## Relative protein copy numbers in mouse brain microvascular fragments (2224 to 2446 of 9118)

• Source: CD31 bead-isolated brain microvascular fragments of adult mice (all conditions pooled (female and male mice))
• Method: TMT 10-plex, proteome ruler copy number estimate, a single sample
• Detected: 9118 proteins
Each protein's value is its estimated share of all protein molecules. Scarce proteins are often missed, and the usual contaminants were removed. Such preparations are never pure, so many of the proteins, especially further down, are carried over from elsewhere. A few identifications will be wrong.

LanC (bacterial lantibiotic synthetase component C)-like 2 (Lancl2) [ENSMUSP00000121377.2]: 47 ppm; Secretory carrier-associated membrane protein 5 (Scamp5) [Q9JKD3]: 47 ppm, annotated in: cell membrane and Golgi; GAR1 ribonucleoprotein (Gar1) [ENSMUSP00000118752.2]: 47 ppm; phospholipase C, gamma 1 (Plcg1) [ENSMUSP00000105088.2]: 47 ppm; LIM domain-containing protein 1 (Limd1) [Q9QXD8]: 47 ppm, annotated in: cytoplasm and nucleus; ADP-ribosylation factor GTPase-activating protein 3 (Arfgap3) [Q9D8S3]: 47 ppm, annotated in: cytoplasm and Golgi; Coronin-2A (Coro2a) [Q8C0P5]: 47 ppm; Coiled-coil domain-containing protein 134 (Ccdc134) [Q8C7V8]: 47 ppm, annotated in: endoplasmic reticulum and secreted; Leucyl-cystinyl aminopeptidase (Lnpep) [Q8C129]: 47 ppm, annotated in: cell membrane and endomembrane system; Signal recognition particle subunit SRP54 (Srp54) [P14576]: 47 ppm, annotated in: nucleus and cytoplasm; glycogen synthase kinase 3 alpha (Gsk3a) [ENSMUSP00000104049.2]: 47 ppm; ENAH actin regulator (Enah) [ENSMUSP00000141936.2]: 47 ppm; signal transducer and activator of transcription 2 (Stat2) [ENSMUSP00000082855.3]: 47 ppm; Protein kinase C delta type (Prkcd) [P28867]: 47 ppm, annotated in: cytoplasm and perinuclear region; coenzyme Q9 (Coq9) [ENSMUSP00000124695.3]: 47 ppm; Platelet-derived growth factor receptor beta (Pdgfrb) [P05622]: 47 ppm, annotated in: cell membrane and cytoplasmic vesicle; mRNA turnover protein 4 homolog (Mrto4) [Q9D0I8]: 47 ppm, annotated in: nucleus and nucleolus.
Partitioning defective 3 homolog B (Pard3b) [Q9CSB4]: 47 ppm, annotated in: endomembrane system and cell junction; Multifunctional procollagen lysine hydroxylase and glycosyltransferase LH3 (Plod3) [Q9R0E1]: 47 ppm, annotated in: rough endoplasmic reticulum and endoplasmic reticulum; Dihydroorotate dehydrogenase (quinone), mitochondrial (Dhodh) [O35435]: 47 ppm, annotated in: mitochondrion; ubiquitin specific peptidase 7 (Usp7) [ENSMUSP00000124093.3]: 47 ppm; 26S proteasome non-ATPase regulatory subunit 9 (Psmd9) [Q9CR00]: 47 ppm; Importin subunit alpha-5 (Kpna1) [Q60960]: 47 ppm, annotated in: cytoplasm and nucleus; Phosphoacetylglucosamine mutase (Pgm3) [Q9CYR6]: 47 ppm; Coagulation factor XIII A chain (F13a1) [Q8BH61]: 47 ppm, annotated in: cytoplasm and secreted; serpine1 mRNA binding protein 1 (Serbp1) [ENSMUSP00000144713.2]: 47 ppm; Tyrosine-protein kinase Lyn (Lyn) [P25911]: 47 ppm, annotated in: cell membrane and nucleus; Ras association domain-containing protein 8 (Rassf8) [Q8CJ96]: 47 ppm; Xaa-Pro aminopeptidase 3 (Xpnpep3) [B7ZMP1]: 47 ppm, annotated in: mitochondrion and cytoplasm; SWI/SNF related, matrix associated, actin dependent regulator of chromatin, subfamily c, member 2 (Smarcc2) [ENSMUSP00000096734.4]: 47 ppm; Deoxyguanosine kinase, mitochondrial (Dguok) [Q9QX60]: 47 ppm, annotated in: mitochondrion and cytoplasm; Collagen alpha-2(VI) chain (Col6a2) [Q02788]: 47 ppm, annotated in: secreted and extracellular space; Guanylate kinase (Guk1) [Q64520]: 46 ppm, annotated in: photoreceptor inner segment and cytoplasm; Inositol 1,4,5-trisphosphate-gated calcium channel ITPR3 (Itpr3) [P70227]: 46 ppm, annotated in: endoplasmic reticulum and cytoplasmic vesicle.
EARP and GARP complex-interacting protein 1 (Eipr1) [Q8K0G5]: 46 ppm, annotated in: Golgi; Dymeclin (Dym) [Q8CHY3]: 46 ppm, annotated in: cytoplasm and Golgi; Exocyst complex component 7 (Exoc7) [O35250]: 46 ppm, annotated in: cytoplasm and cytosol; Procollagen galactosyltransferase 1 (Colgalt1) [Q8K297]: 46 ppm, annotated in: endoplasmic reticulum; Protein tweety homolog 2 (Ttyh2) [Q3TH73]: 46 ppm, annotated in: cell membrane; DEAD box helicase 46 (Ddx46) [ENSMUSP00000133245.2]: 46 ppm; Pleiotropic regulator 1 (Plrg1) [Q922V4]: 46 ppm, annotated in: nucleus; Galactose mutarotase (Galm) [Q8K157]: 46 ppm, annotated in: cytoplasm; V-type proton ATPase subunit D (Atp6v1d) [P57746]: 46 ppm, annotated in: membrane and cytoplasmic vesicle; Ets2 repressor factor (Erf) [ENSMUSP00000041912.9]: 46 ppm; Ceramide synthase 2 (Cers2) [Q924Z4]: 46 ppm, annotated in: endoplasmic reticulum; LIM and calponin homology domains-containing protein 1 (Limch1) [Q3UH68]: 46 ppm, annotated in: cytoplasm and cytoskeleton; Gephyrin (Gphn) [Q8BUV3]: 46 ppm, annotated in: postsynaptic cell membrane and cell membrane; Death-associated protein kinase 3 (Dapk3) [O54784]: 46 ppm, annotated in: nucleus and pml body; conserved helix-loop-helix ubiquitous kinase (Chuk) [ENSMUSP00000113809.2]: 46 ppm; Mitochondrial chaperone BCS1 (Bcs1l) [Q9CZP5]: 46 ppm, annotated in: mitochondrion; integrin beta 5 (Itgb5) [ENSMUSP00000110680.4]: 46 ppm.
Lysosomal acid glucosylceramidase (Gba1) [P17439]: 46 ppm, annotated in: lysosome; PRKC apoptosis WT1 regulator protein (Pawr) [Q925B0]: 46 ppm, annotated in: cytoplasm and nucleus; Von Willebrand factor (Vwf) [ENSMUSP00000107873.3]: 46 ppm; Cathepsin O (Ctso) [Q8BM88]: 46 ppm, annotated in: lysosome; Cytospin-A (Specc1l) [Q2KN98]: 46 ppm, annotated in: cytoplasm and cytoskeleton; Prostaglandin reductase 1 (Ptgr1) [Q91YR9]: 45 ppm, annotated in: cytoplasm; FACT complex subunit SSRP1 (Ssrp1) [Q08943]: 45 ppm, annotated in: nucleus and chromosome; Bis(5'-adenosyl)-triphosphatase enpp4 (Enpp4) [Q8BTJ4]: 45 ppm, annotated in: cell membrane; REST corepressor 1 (Rcor1) [ENSMUSP00000112089.4]: 45 ppm; GTP-binding protein 1 (Gtpbp1) [O08582]: 45 ppm, annotated in: cytoplasm; UDP-N-acetylglucosamine transferase subunit ALG14 (Alg14) [Q9D081]: 45 ppm, annotated in: endoplasmic reticulum; Glycylpeptide N-tetradecanoyltransferase 1 (Nmt1) [O70310]: 45 ppm, annotated in: cytoplasm and cytosol; Insulin-like growth factor-binding protein 7 (Igfbp7) [Q61581]: 45 ppm, annotated in: secreted; Sodium-dependent lysophosphatidylcholine symporter 1 (Mfsd2a) [Q9DA75]: 45 ppm, annotated in: cell membrane and endoplasmic reticulum; Atlastin-1 (Atl1) [Q8BH66]: 45 ppm, annotated in: endoplasmic reticulum and Golgi; Cytoplasmic tyrosine-protein kinase BMX (Bmx) [P97504]: 45 ppm, annotated in: cytoplasm; septin 8 (Septin8) [ENSMUSP00000113038.2]: 45 ppm.
synaptic Ras GTPase activating protein 1 homolog (rat) (Syngap1) [ENSMUSP00000156340.2]: 45 ppm; Adrenodoxin, mitochondrial (Fdx1) [P46656]: 45 ppm, annotated in: mitochondrion; LHFPL tetraspan subfamily member 2 protein (Lhfpl2) [Q8BGA2]: 45 ppm, annotated in: membrane; E3 ubiquitin-protein ligase LRSAM1 (Lrsam1) [Q80ZI6]: 45 ppm, annotated in: cytoplasm; Deaminated glutathione amidase (Nit1) [Q8VDK1]: 45 ppm, annotated in: mitochondrion and cytoplasm; Protein FAM98A (Fam98a) [Q3TJZ6]: 45 ppm; Coiled-coil domain-containing protein 93 (Ccdc93) [Q7TQK5]: 45 ppm, annotated in: early endosome; Pyrroline-5-carboxylate reductase 3 (Pycr3) [Q9DCC4]: 45 ppm, annotated in: cytoplasm; Phenylalanine--tRNA ligase beta subunit (Farsb) [Q9WUA2]: 45 ppm, annotated in: cytoplasm; Caspase-8 (Casp8) [O89110]: 45 ppm, annotated in: cytoplasm and nucleus; TRIO and F-actin binding protein (Triobp) [ENSMUSP00000105309.3]: 45 ppm; 2'-5'-oligoadenylate synthase 1A (Oas1a) [P11928]: 45 ppm, annotated in: cytoplasm and mitochondrion; formin binding protein 1 (Fnbp1) [ENSMUSP00000074796.5]: 45 ppm; calcium/calmodulin-dependent protein kinase IV (Camk4) [ENSMUSP00000046539.5]: 45 ppm; BRCA2 and CDKN1A-interacting protein (Bccip) [Q9CWI3]: 45 ppm, annotated in: nucleus and cytoplasm; Ubiquitin-conjugating enzyme E2 Z (Ube2z) [Q3UE37]: 45 ppm, annotated in: cytoplasm and nucleus; Beta-hexosaminidase subunit alpha (Hexa) [P29416]: 45 ppm, annotated in: lysosome.
Coiled-coil domain-containing protein 43 (Ccdc43) [Q9CR29]: 45 ppm; Nuclear envelope pore membrane protein POM 121 (Pom121) [Q8K3Z9]: 45 ppm, annotated in: nucleus and nuclear pore complex; Regulator of microtubule dynamics protein 1 (Rmdn1) [Q9DCV4]: 45 ppm, annotated in: cytoplasm and cytoskeleton; Ubiquitin/ISG15-conjugating enzyme E2 L6 (Ube2l6) [Q9QZU9]: 45 ppm; fragile X messenger ribonucleoprotein 1 (Fmr1) [ENSMUSP00000110302.2]: 45 ppm; Torsin-1A-interacting protein 2 (Tor1aip2) [Q8BYU6]: 45 ppm, annotated in: endoplasmic reticulum and nucleus; Histone H2B type 1-C/E/G (H2bc4) [Q6ZWY9]: 44 ppm, annotated in: nucleus and chromosome; proteasome (prosome, macropain) assembly chaperone 1 (Psmg1) [ENSMUSP00000156722.2]: 44 ppm; m-AAA protease-interacting protein 1, mitochondrial (Maip1) [Q8BHE8]: 44 ppm, annotated in: mitochondrion; Glycerophosphodiester phosphodiesterase 1 (Gde1) [Q9JL56]: 44 ppm, annotated in: cell membrane and cytoplasmic vesicle membrane; High mobility group protein B3 (Hmgb3) [O54879]: 44 ppm, annotated in: nucleus and chromosome; Telomerase RNA component interacting RNase (Trir) [Q9D735]: 44 ppm; 3-mercaptopyruvate sulfurtransferase (Mpst) [Q99J99]: 44 ppm, annotated in: cytoplasm and mitochondrion; T-complex protein 1 subunit zeta-2 (Cct6b) [Q61390]: 44 ppm, annotated in: cytoplasm; Leucine--tRNA ligase, cytoplasmic (Lars1) [Q8BMJ2]: 44 ppm, annotated in: cytoplasm; Transmembrane 9 superfamily member 4 (Tm9sf4) [Q8BH24]: 44 ppm, annotated in: membrane and Golgi; U3 small nucleolar ribonucleoprotein protein IMP3 (Imp3) [Q921Y2]: 44 ppm, annotated in: nucleus and nucleolus.
Smoothelin (Smtn) [Q921U8]: 44 ppm, annotated in: cytoplasm and cytoskeleton; ribosomal protein S6 kinase polypeptide 3 (Rps6ka3) [ENSMUSP00000108112.2]: 44 ppm; Luc7-like protein 3 (Luc7l3) [Q5SUF2]: 44 ppm, annotated in: nucleus; Histone-lysine N-methyltransferase SETD7 (Setd7) [Q8VHL1]: 44 ppm, annotated in: nucleus and chromosome; Multivesicular body subunit 12A (Mvb12a) [Q78HU3]: 44 ppm, annotated in: cytoplasm and cytoskeleton; Acyl-protein thioesterase 2 (Lypla2) [Q9WTL7]: 44 ppm, annotated in: cytoplasm; RNA polymerase-associated protein RTF1 homolog (Rtf1) [A2AQ19]: 44 ppm, annotated in: nucleus and nucleoplasm; N(alpha)-acetyltransferase 15, NatA auxiliary subunit (Naa15) [ENSMUSP00000029303.8]: 44 ppm; Exocyst complex component 8 (Exoc8) [Q6PGF7]: 44 ppm, annotated in: cytoplasm and perinuclear region; Coatomer subunit gamma-2 (Copg2) [Q9QXK3]: 44 ppm, annotated in: cytoplasm and cytosol; Cytosolic purine 5'-nucleotidase (Nt5c2) [Q3V1L4]: 44 ppm, annotated in: cytoplasm and cytosol; isoleucine-tRNA synthetase (Iars) [ENSMUSP00000048096.8]: 44 ppm; Leucine zipper protein 1 (Luzp1) [Q8R4U7]: 43 ppm, annotated in: cytoplasm and cytoskeleton; UDP-glucuronosyltransferase 1A7 (Ugt1a7) [Q6ZQM8]: 43 ppm, annotated in: endoplasmic reticulum; Protein lin-7 homolog A (Lin7a) [Q8JZS0]: 43 ppm, annotated in: cell membrane and basolateral cell membrane; Upstream-binding protein 1 (Ubp1) [Q811S7]: 43 ppm, annotated in: nucleus; Exosome complex component RRP45 (Exosc9) [Q9JHI7]: 43 ppm, annotated in: cytoplasm and nucleus.
Bis(5'-nucleosyl)-tetraphosphatase [asymmetrical] (Nudt2) [P56380]: 43 ppm; Mitochondrial import receptor subunit TOM34 (Tomm34) [Q9CYG7]: 43 ppm, annotated in: cytoplasm and mitochondrion; Cullin-1 (Cul1) [Q9WTX6]: 43 ppm; Ran-binding protein 3 (Ranbp3) [Q9CT10]: 43 ppm, annotated in: cytoplasm and nucleus; Peroxisomal acyl-coenzyme A oxidase 1 (Acox1) [Q9R0H0]: 43 ppm, annotated in: peroxisome; dipeptidylpeptidase 6 (Dpp6) [ENSMUSP00000099012.4]: 43 ppm; Septin-6 (Septin6) [Q9R1T4]: 43 ppm, annotated in: cytoplasm and cytoskeleton; RNA polymerase II-associated factor 1 homolog (Paf1) [Q8K2T8]: 43 ppm, annotated in: nucleus; AP-3 complex subunit delta-1 (Ap3d1) [O54774]: 43 ppm, annotated in: cytoplasm and Golgi; SERPINE1 mRNA-binding protein 1 (Serbp1) [Q9CY58]: 43 ppm, annotated in: cytoplasm and nucleus; Cell adhesion molecule 3 (Cadm3) [Q99N28]: 43 ppm, annotated in: cell membrane and cell junction; Oxaloacetate tautomerase Fahd2a, mitochondrial (Fahd2a) [Q3TC72]: 43 ppm, annotated in: mitochondrion; glucosidase, alpha (Ganc) [ENSMUSP00000116898.2]: 43 ppm; Allograft inflammatory factor 1 (Aif1) [O70200]: 43 ppm, annotated in: cytoplasm and cytoskeleton; Fatty acid synthase (Fasn) [P19096]: 43 ppm, annotated in: cytoplasm and melanosome; Mitochondrial Rho GTPase 2 (Rhot2) [Q8JZN7]: 43 ppm, annotated in: mitochondrion; NAD-dependent malic enzyme, mitochondrial (Me2) [Q99KE1]: 43 ppm, annotated in: mitochondrion.
Mannose-1-phosphate guanylyltransferase catalytic subunit beta (Gmppb) [Q8BTZ7]: 43 ppm, annotated in: cytoplasm; Volume-regulated anion channel subunit LRRC8A (Lrrc8a) [Q80WG5]: 43 ppm, annotated in: cell membrane and lysosome; UDP-N-acetylhexosamine pyrophosphorylase-like protein 1 (Uap1l1) [Q3TW96]: 43 ppm; Hepatoma-derived growth factor-related protein 2 (Hdgfl2) [Q3UMU9]: 43 ppm, annotated in: cytoplasm and nucleus; Coronin-7 (Coro7) [Q9D2V7]: 43 ppm, annotated in: Golgi and cytoplasmic vesicle; SWI/SNF-related matrix-associated actin-dependent regulator of chromatin subfamily E member 1 (Smarce1) [O54941]: 43 ppm, annotated in: nucleus; Mediator of RNA polymerase II transcription subunit 24 (Med24) [Q99K74]: 43 ppm, annotated in: nucleus; Ras-related protein Rab-6A (Rab6a) [P35279]: 43 ppm, annotated in: Golgi and cytoplasmic vesicle; collapsin response mediator protein 1 (Crmp1) [ENSMUSP00000109795.3]: 43 ppm; Isoamyl acetate-hydrolyzing esterase 1 homolog (Iah1) [Q9DB29]: 43 ppm; Vacuolar protein sorting-associated protein 4A (Vps4a) [Q8VEJ9]: 43 ppm, annotated in: late endosome membrane and midbody; phosphorylated adaptor for RNA export (Phax) [ENSMUSP00000122948.2]: 43 ppm; Glucose 1,6-bisphosphate synthase (Pgm2l1) [Q8CAA7]: 42 ppm, annotated in: cytoplasm and cytosol; Huntingtin-interacting protein 1-related protein (Hip1r) [Q9JKY5]: 42 ppm, annotated in: cytoplasm and perinuclear region; THO complex subunit 7 homolog (Thoc7) [Q7TMY4]: 42 ppm, annotated in: cytoplasm and nucleus; Vesicular glutamate transporter 1 (Slc17a7) [Q3TXX4]: 42 ppm, annotated in: cytoplasmic vesicle and secretory vesicle; Protein FAM76B (Fam76b) [Q80XP8]: 42 ppm, annotated in: nucleus.
RNA-binding motif, single-stranded-interacting protein 1 (Rbms1) [Q91W59]: 42 ppm, annotated in: nucleus; Mannose-6-phosphate isomerase (Mpi) [Q924M7]: 42 ppm, annotated in: cytoplasm; DEAD box helicase 47 (Ddx47) [ENSMUSP00000119231.2]: 42 ppm; GDP-mannose 4,6 dehydratase (Gmds) [Q8K0C9]: 42 ppm; Glycerophosphocholine phosphodiesterase GPCPD1 (Gpcpd1) [Q8C0L9]: 42 ppm, annotated in: cytoplasm and cytosol; Ras-related protein Rab-22A (Rab22a) [P35285]: 42 ppm, annotated in: endosome membrane and cell membrane; NHL repeat-containing protein 2 (Nhlrc2) [Q8BZW8]: 42 ppm, annotated in: cytoplasm and cytosol; Glutathione S-transferase theta-2 (Gstt2) [Q61133]: 42 ppm, annotated in: cytoplasm and cytosol; Carboxypeptidase E (Cpe) [Q00493]: 42 ppm, annotated in: cytoplasmic vesicle and secretory vesicle; Rabankyrin-5 (Ankfy1) [Q810B6]: 42 ppm, annotated in: cytoplasm and endosome membrane; zinc finger and BTB domain containing 8 opposite strand (Zbtb8os) [ENSMUSP00000120925.2]: 42 ppm; BET1 homolog (Bet1) [O35623]: 42 ppm, annotated in: endoplasmic reticulum and Golgi; Protein EFR3 homolog B (Efr3b) [Q6ZQ18]: 42 ppm, annotated in: cell membrane and cytoplasm; Stromal cell-derived factor 2-like protein 1 (Sdf2l1) [Q9ESP1]: 42 ppm, annotated in: endoplasmic reticulum; Ras GTPase-activating protein-binding protein 2 (G3bp2) [P97379]: 42 ppm, annotated in: cytoplasm and stress granule; GMP reductase 2 (Gmpr2) [Q99L27]: 42 ppm; Stromal interaction molecule 1 (Stim1) [P70302]: 42 ppm, annotated in: cell membrane and endoplasmic reticulum.
NADH dehydrogenase [ubiquinone] 1 beta subcomplex subunit 8, mitochondrial (Ndufb8) [Q9D6J5]: 42 ppm, annotated in: mitochondrion; Alpha-N-acetylgalactosaminidase (Naga) [Q9QWR8]: 42 ppm, annotated in: lysosome; selenoprotein P (Selenop) [ENSMUSP00000124852.4]: 42 ppm; COMM domain-containing protein 2 (Commd2) [Q8BXC6]: 42 ppm, annotated in: cytoplasm; Isopentenyl-diphosphate Delta-isomerase 1 (Idi1) [P58044]: 42 ppm, annotated in: peroxisome; GTPase IMAP family member 5 (Gimap5) [Q8BWF2]: 42 ppm, annotated in: lysosome and endosome; transmembrane protein 19 (Tmem19) [ENSMUSP00000151762.2]: 42 ppm; syndecan binding protein (Sdcbp) [ENSMUSP00000100073.6]: 42 ppm; Exocyst complex component 3 (Exoc3) [Q6KAR6]: 41 ppm, annotated in: cytoplasm and perinuclear region; Plasminogen receptor (KT) (Plgrkt) [Q9D3P8]: 41 ppm, annotated in: cell membrane; glutathione transferase zeta 1 (maleylacetoacetate isomerase) (Gstz1) [ENSMUSP00000152707.2]: 41 ppm; Early endosome antigen 1 (Eea1) [Q8BL66]: 41 ppm, annotated in: cytoplasm and early endosome membrane; Lymphocyte-specific protein 1 (Lsp1) [P19973]: 41 ppm, annotated in: cell membrane; Nucleoporin Nup37 (Nup37) [Q9CWU9]: 41 ppm, annotated in: chromosome and centromere; Cytochrome c oxidase assembly factor 7 (Coa7) [Q921H9]: 41 ppm, annotated in: mitochondrion; Spermatogenesis-defective protein 39 homolog (Vipas39) [Q8BGQ1]: 41 ppm, annotated in: cytoplasm and cytoplasmic vesicle; far upstream element (FUSE) binding protein 3 (Fubp3) [ENSMUSP00000109110.2]: 41 ppm.
SCY1-like 2 (S. cerevisiae) (Scyl2) [ENSMUSP00000089874.6]: 41 ppm; PC4 and SFRS1-interacting protein (Psip1) [Q99JF8]: 41 ppm, annotated in: nucleus; Arpin (Arpin) [Q9D0A3]: 41 ppm, annotated in: cell projection and lamellipodium; Docking protein 1 (Dok1) [P97465]: 41 ppm, annotated in: cytoplasm and nucleus; Uroporphyrinogen decarboxylase (Urod) [P70697]: 41 ppm, annotated in: cytoplasm and cytosol; Zinc finger protein 608 (Znf608) [Q56A10]: 41 ppm; Trafficking protein particle complex subunit 6B (Trappc6b) [Q9D289]: 41 ppm, annotated in: Golgi and endoplasmic reticulum; DnaJ homolog subfamily A member 4 (Dnaja4) [Q9JMC3]: 41 ppm, annotated in: membrane; Sister chromatid cohesion protein PDS5 homolog B (Pds5b) [Q4VA53]: 41 ppm, annotated in: nucleus; RAB34, member RAS oncogene family (Rab34) [ENSMUSP00000002128.8]: 41 ppm; Excitatory amino acid transporter 2 (Slc1a2) [P43006]: 41 ppm, annotated in: cell membrane; Cdc42-interacting protein 4 (Trip10) [Q8CJ53]: 41 ppm, annotated in: cytoplasm and cytoskeleton; Branched-chain-amino-acid aminotransferase, mitochondrial (Bcat2) [O35855]: 41 ppm, annotated in: mitochondrion; FMS-like tyrosine kinase 1 (Flt1) [ENSMUSP00000031653.6]: 41 ppm; UDP-N-acetylglucosamine transporter (Slc35a3) [Q8R1T4]: 41 ppm, annotated in: Golgi; Casein kinase I isoform alpha (Csnk1a1) [Q8BK63]: 41 ppm, annotated in: cytoplasm and cytoskeleton; Ras-related protein Rab-32 (Rab32) [Q9CZE3]: 41 ppm, annotated in: mitochondrion and cytoplasmic vesicle.
Disheveled-associated activator of morphogenesis 2 (Daam2) [Q80U19]: 41 ppm; U2 small nuclear ribonucleoprotein B'' (Snrpb2) [Q9CQI7]: 41 ppm, annotated in: nucleus; Transport and Golgi organization 2 homolog (Tango2) [P54797]: 41 ppm, annotated in: cytoplasm and mitochondrion; Caspase-7 (Casp7) [P97864]: 41 ppm, annotated in: cytoplasm and cytosol; potassium channel tetramerisation domain containing 12b (Kctd12b) [ENSMUSP00000037539.9]: 41 ppm; Transcription elongation regulator 1 (Tcerg1) [Q8CGF7]: 40 ppm, annotated in: nucleus; Neurabin-2 (Ppp1r9b) [Q6R891]: 40 ppm, annotated in: cytoplasm and cytoskeleton; mannosidase, beta A, lysosomal (Manba) [ENSMUSP00000029814.10]: 40 ppm; Tubulin--tyrosine ligase-like protein 12 (Ttll12) [Q3UDE2]: 40 ppm, annotated in: cytoplasm and midbody; BolA-like protein 1 (Bola1) [Q9D8S9]: 40 ppm, annotated in: mitochondrion; Eukaryotic peptide chain release factor GTP-binding subunit ERF3A (Gspt1) [Q8R050]: 40 ppm; zinc finger protein 326 (Zfp326) [ENSMUSP00000031227.5]: 40 ppm; Protein FAM114A2 (Fam114a2) [Q8VE88]: 40 ppm; Clusterin (Clu) [Q06890]: 40 ppm, annotated in: secreted and nucleus; N-acetylgalactosamine kinase (Galk2) [Q68FH4]: 40 ppm; Mannosyl-oligosaccharide glucosidase (Mogs) [Q80UM7]: 40 ppm, annotated in: endoplasmic reticulum; Nucleolar RNA helicase 2 (Ddx21) [Q9JIK5]: 40 ppm, annotated in: nucleus and nucleolus.
Protein FAM210B, mitochondrial (Fam210b) [Q9D8B6]: 40 ppm, annotated in: mitochondrion; Aquaporin-1 (Aqp1) [Q02013]: 40 ppm, annotated in: cell membrane.